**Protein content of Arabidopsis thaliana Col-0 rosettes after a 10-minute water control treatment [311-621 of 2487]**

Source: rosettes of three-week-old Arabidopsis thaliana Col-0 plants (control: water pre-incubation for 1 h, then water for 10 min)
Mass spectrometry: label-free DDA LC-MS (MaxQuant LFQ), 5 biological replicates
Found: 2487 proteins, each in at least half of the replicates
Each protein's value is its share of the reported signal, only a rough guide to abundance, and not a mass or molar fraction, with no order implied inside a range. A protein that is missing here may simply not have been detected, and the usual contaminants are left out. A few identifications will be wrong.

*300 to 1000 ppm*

| gene | name |
| --- | --- |
| ACLA-1 | ATP-citrate synthase alpha chain protein 1 |
| ACLA-3 | ATP-citrate synthase alpha chain protein 3 |
| ACLB-1 | ATP-citrate synthase beta chain protein 1 |
| ACO1 | Aconitate hydratase 1 |
| ACP4 | Acyl carrier protein 4, chloroplastic |
| AED3 | Aspartyl protease AED3 |
| AIP1-2 | Actin-interacting protein 1-2 |
| AKR2A | Ankyrin repeat domain-containing protein 2A |
| ALAAT1 | Alanine aminotransferase 1, mitochondrial |
| ALATS | Alanine--tRNA ligase |
| ALDH10A8 | Aminoaldehyde dehydrogenase ALDH10A8, chloroplastic |
| ALDH2B4 | Aldehyde dehydrogenase family 2 member B4, mitochondrial |
| ALDH2C4 | Aldehyde dehydrogenase family 2 member C4 |
| AMY3 | Alpha-amylase 3, chloroplastic |
| APT1 | Adenine phosphoribosyltransferase 1, chloroplastic |
| APXS | L-ascorbate peroxidase S, chloroplastic/mitochondrial |
| ASN2 | Asparagine synthetase [glutamine-hydrolyzing] 2 |
| ASP1 | Aspartate aminotransferase, mitochondrial |
| ASP2 | Aspartate aminotransferase, cytoplasmic isozyme 1 |
| ASPG1 | Protein ASPARTIC PROTEASE IN GUARD CELL 1 |
| AT1G04170 | eukaryotic translation initiation factor 2 gamma subunit |
| At1g04420 | Aldo/keto reducatase family protein |
| AT1G15140.1 | FERREDOXIN-NADP(+) OXIDOREDUCTASE -LIKE |
| At1g22410 | Phospho-2-dehydro-3-deoxyheptonate aldolase |
| At1g24360 | 3-oxoacyl-[acyl-carrier-protein] reductase, chloroplastic |
| At1g29670 | GDSL esterase/lipase At1g29670 |
| At1g29880 | Glycine--tRNA ligase, mitochondrial 1 |
| At1g30230 | Elongation factor 1-delta 1 |
| AT1G56050.1 |  |
| At1g67280 | Probable lactoylglutathione lyase, chloroplastic |
| AT1G74910.1 | KONJAC 1 |
| At1g78830 | EP1-like glycoprotein 2 |
| At2g14610 | Pathogenesis-related protein 1 |
| At2g20420 | Succinate--CoA ligase [ADP-forming] subunit beta, mitochondrial |
| At2g21250 | NAD(P)-linked oxidoreductase superfamily protein |
| At2g27680 | At2g27680/F15K20.22 |
| AT2G30200.1 | EMBRYO DEFECTIVE 3147, malonyl CoA-ACP malonyltransferase |
| At2g35040 | MGS-like domain-containing protein |
| At2g35410 | Putative chloroplast RNA binding protein |
| At2g36580 | Pyruvate kinase |
| At2g43945 | Cysteine sulfinate desulfinase/cysteine desulfurase and related enzymes |
| At2g45180 | At2g45180 |
| At3g02730 | Thioredoxin F1, chloroplastic |
| At3g05900 | Uncharacterized protein |
| At3g08030 | Uncharacterized protein At3g08030 |
| At3g12390 | Nascent polypeptide-associated complex subunit alpha-like protein 1 |
| At3g13930 | Dihydrolipoyllysine-residue acetyltransferase component 2 of pyruvate dehydrogenase complex, mitochondrial |
| At3g26450 | Major latex protein, putative |
| At3g55410 | 2-oxoglutarate dehydrogenase, E1 subunit-like protein |
| At3g58140 | Phenylalanine--tRNA ligase, chloroplastic/mitochondrial |
| At3g62120 | Proline--tRNA ligase, cytoplasmic |
| At3g63540 | Thylakoid lumenal 19 kDa protein, chloroplastic |
| At4g10480 | Nascent polypeptide-associated complex subunit alpha-like protein 4 |
| At4g18440 | Adenylosuccinate lyase |
| At4g22670 | FAM10 family protein At4g22670 |
| At4g24830 | Argininosuccinate synthase, chloroplastic |
| At4g28440 | Uncharacterized protein At4g28440 |
| At4g34450 | Coatomer subunit gamma |
| At4g39970 | Haloacid dehalogenase-like hydrolase domain-containing protein At4g39970 |
| At5g08300 | Succinate--CoA ligase [ADP-forming] subunit alpha-1, mitochondrial |
| At5g10160 | 3-hydroxyacyl-[acyl-carrier-protein] dehydratase |
| At5g14260 | Uncharacterized protein At5g14260 |
| At5g19510 | Elongation factor 1-beta 2 |
| At5g27470 | Serine--tRNA ligase, cytoplasmic |
| At5g43830 | DUF3700 domain-containing protein |
| AT5G54760.4 |  |
| At5g55070 | Dihydrolipoyllysine-residue succinyltransferase component of 2-oxoglutarate dehydrogenase complex 1, mitochondrial |
| At5g59910/At2g28720/At5g22880/… | Histone H2B.11 |
| At5g63680 | Pyruvate kinase |
| ATPD | ATP synthase subunit delta, chloroplastic |
| AXS2 | UDP-D-apiose/UDP-D-xylose synthase 2 |
| BCA4 | Beta carbonic anhydrase 4 |
| BCAT3 | Branched-chain-amino-acid aminotransferase 3, chloroplastic |
| BIP2 | Heat shock 70 kDa protein BIP2 |
| BTR1 | Protein BTR1 |
| CAC3 | Acetyl-coenzyme A carboxylase carboxyl transferase subunit alpha, chloroplastic |
| CAD4 | Cinnamyl alcohol dehydrogenase 4 |
| CAO | Signal recognition particle 43 kDa protein, chloroplastic |
| CAP1 | Cyclase-associated protein 1 |
| CARB | Carbamoyl phosphate synthase arginine-specific large chain, chloroplastic |
| CCH | Copper transport protein CCH |
| CCT6A | T-complex protein 1 subunit zeta 1 |
| CDSP32 | Thioredoxin-like protein CDSP32, chloroplastic |
| CHC2 | Clathrin heavy chain 2 |
| CHLD | Magnesium-chelatase subunit ChlD, chloroplastic |
| CHLH | Magnesium-chelatase subunit ChlH, chloroplastic |
| clpP1 | Chloroplastic ATP-dependent Clp protease proteolytic subunit 1 |
| CLPP4 | ATP-dependent Clp protease proteolytic subunit 4, chloroplastic |
| CLPP5 | ATP-dependent Clp protease proteolytic subunit 5, chloroplastic |
| CLPR1 | ATP-dependent Clp protease proteolytic subunit-related protein 1, chloroplastic |
| CLPR3 | ATP-dependent Clp protease proteolytic subunit-related protein 3, chloroplastic |
| CLPR4 | ATP-dependent Clp protease proteolytic subunit-related protein 4, chloroplastic |
| CLPT2 | ATP-dependent Clp protease ATP-binding subunit CLPT2, chloroplastic |
| CORI3 | Cystine lyase CORI3 |
| CP31A | 31 kDa ribonucleoprotein, chloroplastic |
| CP31B | RNA-binding protein CP31B, chloroplastic |
| CPN60B2 | Chaperonin 60 subunit beta 2, chloroplastic |
| CYFBP | Fructose-1,6-bisphosphatase, cytosolic |
| CYP38 | Peptidyl-prolyl cis-trans isomerase CYP38, chloroplastic |
| DHAD | Dihydroxy-acid dehydratase, chloroplastic |
| DXR | 1-deoxy-D-xylulose 5-phosphate reductoisomerase, chloroplastic |
| E1 ALPHA | Pyruvate dehydrogenase E1 component subunit alpha-1, mitochondrial |
| E1-BETA-2 | Pyruvate dehydrogenase E1 component subunit beta-3, chloroplastic |
| EIF(ISO)4G1 | Eukaryotic translation initiation factor isoform 4G-1 |
| EMB1144 | Chorismate synthase, chloroplastic |
| EMB2360 | Glutathione reductase, chloroplastic |
| EMB3003 | Dihydrolipoyllysine-residue acetyltransferase component 5 of pyruvate dehydrogenase complex, chloroplastic |
| ENODL2 | Early nodulin-like protein 2 |
| FFC | Signal recognition particle subunit SRP54, chloroplastic |
| FKBP16-4 | Peptidyl-prolyl cis-trans isomerase FKBP16-4, chloroplastic |
| FLA8 | Fasciclin-like arabinogalactan protein 8 |
| FOLD2 | Bifunctional protein FolD 2 |
| FTRC | Ferredoxin-thioredoxin reductase catalytic chain, chloroplastic |
| FUM1 | Fumarate hydratase 1, mitochondrial |
| GDI2 | Guanosine nucleotide diphosphate dissociation inhibitor 2 |
| GDPDL3 | Glycerophosphodiester phosphodiesterase GDPDL3 |
| GEP | Probable glutamyl endopeptidase, chloroplastic |
| GER3 | Germin-like protein subfamily 3 member 3 |
| GLB1 | Nitrogen regulatory protein P-II homolog |
| GLYR1 | Glyoxylate/succinic semialdehyde reductase 1 |
| GPX1 | Phospholipid hydroperoxide glutathione peroxidase 1, chloroplastic |
| GRF3 | 14-3-3-like protein GF14 psi |
| GSH1 | Glutamate--cysteine ligase, chloroplastic |
| GSL-OH | Probable 2-oxoacid dependent dioxygenase |
| GSTF6 | Glutathione S-transferase F6 |
| GSTF7 | Glutathione S-transferase F7 |
| GSTF8 | Glutathione S-transferase F8, chloroplastic |
| GSTU17 | Glutathione S-transferase U17 |
| GWD1 | Alpha-glucan water dikinase 1, chloroplastic |
| GYRBM | DNA gyrase subunit B, mitochondrial |
| HCF101 | Fe-S cluster assembly factor HCF101, chloroplastic |
| HHL1 | Protein HHL1, chloroplastic |
| HISN8 | Histidinol dehydrogenase, chloroplastic |
| HOL1 | Thiocyanate methyltransferase 1 |
| HSP70-10 | Heat shock 70 kDa protein 10, mitochondrial |
| HSP70-15 | Heat shock 70 kDa protein 15 |
| HSP70-9 | Heat shock 70 kDa protein 9, mitochondrial |
| HSP90-3 | Heat shock protein 90-3 |
| IDH5 | Isocitrate dehydrogenase [NAD] catalytic subunit 5, mitochondrial |
| IIL1 | 3-isopropylmalate dehydratase large subunit, chloroplastic |
| IMDH1 | 3-isopropylmalate dehydrogenase 1, chloroplastic |
| IMPL1 | Phosphatase IMPL1, chloroplastic |
| IPMS2 | 2-isopropylmalate synthase 2, chloroplastic |
| ISPH | 4-hydroxy-3-methylbut-2-enyl diphosphate reductase, chloroplastic |
| KAS1 | 3-oxoacyl-[acyl-carrier-protein] synthase I, chloroplastic |
| LAP2 | Leucine aminopeptidase 2, chloroplastic |
| LEC | Lectin-like protein LEC |
| LPD2 | Dihydrolipoyl dehydrogenase 2, chloroplastic |
| MAP1B | Methionine aminopeptidase 1B, chloroplastic |
| MET1 | Protein MET1, chloroplastic |
| MLP423 | MLP-like protein 423 |
| MLP43 | MLP-like protein 43 |
| MPA1 | Puromycin-sensitive aminopeptidase |
| NADP-ME2 | NADP-dependent malic enzyme 2 |
| NDPK3 | Nucleoside diphosphate kinase III, chloroplastic/mitochondrial |
| NIA2 | Nitrate reductase [NADH] 2 |
| NMT2 | Phosphoethanolamine N-methyltransferase 2 |
| NTR2 | Thioredoxin reductase 2 |
| NTRC | NADPH-dependent thioredoxin reductase 3 |
| OVA3 | Glutamate--tRNA ligase, chloroplastic/mitochondrial |
| OVA6 | Proline--tRNA ligase, chloroplastic/mitochondrial |
| P23-1 | Co-chaperone protein p23-1 |
| PAA1 | Proteasome subunit alpha type-6-A |
| PAB1 | Proteasome subunit alpha type-2-A |
| PAB4 | Polyadenylate-binding protein 4 |
| PAB8 | Polyadenylate-binding protein 8 |
| PAC1 | Proteasome subunit alpha type-4-A |
| PAD1 | Proteasome subunit alpha type-7-A |
| PAE1 | Proteasome subunit alpha type-5-A |
| PAF1 | Proteasome subunit alpha type-1-A |
| PAG1 | Proteasome subunit alpha type-3 |
| PBA1 | Proteasome subunit beta type-6 |
| PBF1 | Proteasome subunit beta type-1 |
| PBG1 | Proteasome subunit beta type-4 |
| PBP1 | PYK10-binding protein 1 |
| PDIL1-1 | Protein disulfide isomerase-like 1-1 |
| PDIL2-1 | Protein disulfide-isomerase like 2-1 |
| PGD2 | 6-phosphogluconate dehydrogenase, decarboxylating 2 |
| PGD3 | 6-phosphogluconate dehydrogenase, decarboxylating 3, chloroplastic |
| PGDH1 | D-3-phosphoglycerate dehydrogenase 1, chloroplastic |
| PIN1 | Peptidyl-prolyl cis-trans isomerase Pin1 |
| PKP2 | Plastidial pyruvate kinase 2 |
| POP2 | Gamma-aminobutyrate transaminase POP2, mitochondrial |
| PPC1 | Phosphoenolpyruvate carboxylase 1 |
| PPL1 | PsbP-like protein 1, chloroplastic |
| PRXIIB | Peroxiredoxin-2B |
| PSAD2/psaD1 | Photosystem I reaction center subunit II-2, chloroplastic |
| PYRE-F | Uridine 5'-monophosphate synthase |
| RACK1C | Small ribosomal subunit protein RACK1x |
| RAF1.2 | Rubisco accumulation factor 1.2, chloroplastic |
| RBG8 | Glycine-rich RNA-binding protein 8 |
| REC2 | Protein REDUCED CHLOROPLAST COVERAGE 2 |
| RHM1 | Trifunctional UDP-glucose 4,6-dehydratase/UDP-4-keto-6-deoxy-D-glucose 3,5-epimerase/UDP-4-keto-L-rhamnose-reductase RHM1 |
| RPL10 | Large ribosomal subunit protein uL10c |
| RPL10AB | Large ribosomal subunit protein uL1y |
| RPL12C/RPL12A | Large ribosomal subunit protein bL12cx |
| RPL13 | Large ribosomal subunit protein uL13c |
| rpl16 | Large ribosomal subunit protein uL16c |
| RPL18AB | Large ribosomal subunit protein eL20y |
| rpl2-A | Large ribosomal subunit protein uL2cz/uL2cy |
| RPL22C | Large ribosomal subunit protein eL22y |
| RPL27 | Large ribosomal subunit protein bL27c |
| RPL27C | Large ribosomal subunit protein eL27x |
| RPL30B | Large ribosomal subunit protein eL30y |
| RPL31 | Large ribosomal subunit protein bL31c |
| RPL37C/RPL37B/RPL37A | Large ribosomal subunit protein eL37x |
| RPL3A | Large ribosomal subunit protein uL3c |
| RPL4 | Large ribosomal subunit protein uL4c |
| RPL5 | Large ribosomal subunit protein uL5c |
| RPL7AB | Large ribosomal subunit protein eL8y |
| RPL7B | Large ribosomal subunit protein uL30y |
| RPL8C | Large ribosomal subunit protein uL2x |
| RPL9 | Large ribosomal subunit protein bL9c |
| RPN1A | 26S proteasome non-ATPase regulatory subunit 2 homolog A |
| RPS10A | Small ribosomal subunit protein eS10z |
| rps11 | Small ribosomal subunit protein uS11c |
| RPS11C | Small ribosomal subunit protein uS17x |
| RPS12A | Small ribosomal subunit protein eS12z |
| RPS15A/RPS15D | Small ribosomal subunit protein uS19u |
| RPS16-1 | Small ribosomal subunit protein bS16cy |
| RPS20B | Small ribosomal subunit protein uS10y |
| RPS24A | Small ribosomal subunit protein eS24z |
| RPS26C | Small ribosomal subunit protein eS26x |
| RPS27D | Small ribosomal subunit protein eS27w |
| RPS28A | Small ribosomal subunit protein eS28z/eS28y |
| rps3 | Small ribosomal subunit protein uS3c |
| rps4 | Small ribosomal subunit protein uS4c |
| rps5 | Small ribosomal subunit protein uS5c |
| RPS5B | Small ribosomal subunit protein uS7y |
| RPS7C | Small ribosomal subunit protein eS7x |
| RPS9 | Small ribosomal subunit protein uS9c |
| RPT3 | 26S proteasome regulatory subunit 6B homolog |
| RPT6A/RPT6B | 26S proteasome regulatory subunit 8 homolog A |
| RRF | Ribosome-recycling factor, chloroplastic |
| SAM2 | S-adenosylmethionine synthase 2 |
| SBT1.4 | Subtilisin-like protease SBT1.4 |
| SDH | Sorbitol dehydrogenase |
| SFGH | S-formylglutathione hydrolase |
| SKU5 | Monocopper oxidase-like protein SKU5 |
| SPP | Stromal processing peptidase, chloroplastic |
| SUR1 | S-alkyl-thiohydroximate lyase SUR1 |
| THF1 | Protein THYLAKOID FORMATION 1, chloroplastic |
| THFS | Formate--tetrahydrofolate ligase |
| TSB1 | Tryptophan synthase beta chain 1, chloroplastic |
| TUBB5 | Tubulin beta-5 chain |
| TUBB7 | Tubulin beta-7 chain |
| UGD2 | UDP-glucose 6-dehydrogenase 2 |
| UGD3 | UDP-glucose 6-dehydrogenase 3 |
| UGP1 | UTP--glucose-1-phosphate uridylyltransferase 1 |
| UGT89C1 | Flavonol 7-O-rhamnosyltransferase |
| VHA-C | V-type proton ATPase subunit C |
| WIN1 | Acetylornithine aminotransferase, chloroplastic/mitochondrial |
| XTH4 | Xyloglucan endotransglucosylase/hydrolase protein 4 |
| XTH7 | Probable xyloglucan endotransglucosylase/hydrolase protein 7 |

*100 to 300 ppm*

| gene name | description |
| --- | --- |
| AER | NADPH-dependent oxidoreductase 2-alkenal reductase |
| APR2 | 5'-adenylylsulfate reductase 2, chloroplastic |
| At1g03680 | Thioredoxin M1, chloroplastic |
| At1g09620 | Leucine--tRNA ligase, cytoplasmic |
| At1g52510 | (thale cress) hypothetical protein |
| At1g60710 | Probable aldo-keto reductase 4 |
| At2g20690 | Riboflavin synthase |
| At2g39080 | EMBRYO DEFECTIVE 2799 |
| At2g45300 | 3-phosphoshikimate 1-carboxyvinyltransferase, chloroplastic |
| At3g11710 | Lysine--tRNA ligase, cytoplasmic |
| At4g18810 | NAD(P)-binding Rossmann-fold superfamily protein |
| At5g22580 | Stress-response A/B barrel domain-containing protein At5g22580 |
| At5g24165 | (thale cress) hypothetical protein |
| At5g66530 | glucose-6-phosphate 1-epimerase |
| BAM3 | Beta-amylase 3, chloroplastic |
| BGLU18 | Beta-D-glucopyranosyl abscisate beta-glucosidase |
| CCT8 | T-complex protein 1 subunit theta |
| CLPB3 | Chaperone protein ClpB3, chloroplastic |
| CYTC-1 | Cytochrome c-1 |
| DAPF | Diaminopimelate epimerase, chloroplastic |
| DEGP2 | Protease Do-like 2, chloroplastic |
| DGR2 | Protein DUF642 L-GALACTONO-1,4-LACTONE-RESPONSIVE GENE 2 |
| DJ1F | DJ-1 protein homolog F |
| DPE2 | 4-alpha-glucanotransferase DPE2 |
| DSP4 | Phosphoglucan phosphatase DSP4, chloroplastic |
| EMB86 | Alanine--tRNA ligase, chloroplastic/mitochondrial |
| FAB2 | Stearoyl-[acyl-carrier-protein] 9-desaturase 7, chloroplastic |
| GGP1 | Gamma-glutamyl peptidase 1 |
| GLX2-2 | Hydroxyacylglutathione hydrolase cytoplasmic |
| GRF10 | 14-3-3-like protein GF14 epsilon |
| GRF6 | 14-3-3-like protein G-BOX factor 14 lambda |
| GSTU5 | Glutathione S-transferase U5 |
| GWD3 | Phosphoglucan, water dikinase, chloroplastic |
| HPR2 | Glyoxylate/hydroxypyruvate reductase A HPR2 |
| HSP90-7 | Endoplasmin homolog |
| LTP1 | Non-specific lipid-transfer protein 1 |
| NMT3 | Phosphoethanolamine N-methyltransferase 3 |
| NRP1 | Nodulin-related protein 1 |
| NRS/ER | Bifunctional dTDP-4-dehydrorhamnose 3,5-epimerase/dTDP-4-dehydrorhamnose reductase |
| PGIC | Glucose-6-phosphate isomerase, cytosolic |
| PKP1 | Plastidial pyruvate kinase 1, chloroplastic |
| PPD5 | PsbP domain-containing protein 5, chloroplastic |
| RGGB | RGG repeats nuclear RNA binding protein B |
| RPL21 | Large ribosomal subunit protein bL21c |
| RPP2B | Large ribosomal subunit protein P2y |
| rps18 | Small ribosomal subunit protein bS18c |
| RPS19A | Small ribosomal subunit protein eS19z |
| RPS29A | Small ribosomal subunit protein uS14z/uS14y/uS14x |
| RPT1A | 26S proteasome regulatory subunit 7 homolog A |
| SBT1.7 | Subtilisin-like protease SBT1.7 |
| SHM3 | Serine hydroxymethyltransferase 3, chloroplastic |
| SQD1 | UDP-sulfoquinovose synthase, chloroplastic |
| SS1 | Starch synthase 1, chloroplastic/amyloplastic |
| SSU1 | 3-isopropylmalate dehydratase small subunit 1 |
| TIF4A-2 | Eukaryotic initiation factor 4A-2 |
| TUBB9 | Tubulin beta-9 chain |
| UBC10/UBC9/UBC8 | Ubiquitin-conjugating enzyme E2 10 |